# fzy-1 – WD repeat-containing protein fzy-1, Caenorhabditis elegans [Q09373]

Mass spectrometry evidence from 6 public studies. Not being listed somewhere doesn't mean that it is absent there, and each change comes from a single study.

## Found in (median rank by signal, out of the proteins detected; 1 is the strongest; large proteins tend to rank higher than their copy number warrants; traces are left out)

- young adult; no. 2200 of 5400 (1 study)
- whole animal; no. 2800 of 6000 (1 study)
- whole body; no. 3200 of 5700 (2 studies, 3000 to 3400)
- whole organism; no. 3400 of 5200 (2 studies, 3100 to 3600)

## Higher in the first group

- cisplatin (300 ug/ml, 6 h) vs untreated, in sek-1 mutants [1-day-old adult Caenorhabditis elegans sek-1 mutant worms]: 1.4× (n=4)